Title: XP_015149155.1 methionine adenosyltransferase 2 subunit beta in Gallus gallus

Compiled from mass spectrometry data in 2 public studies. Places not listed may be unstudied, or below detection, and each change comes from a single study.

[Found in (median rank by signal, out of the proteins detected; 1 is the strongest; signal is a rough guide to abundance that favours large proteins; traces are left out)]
  upper beak epithelium [no. 860 of 1500 (1 study)]
  DF-1 cells (Gallus gallus with Infectious bursal disease virus) [no. 1200 of 2900 (1 study)]
  DF-1 cells [no. 1300 of 2800 (1 study)]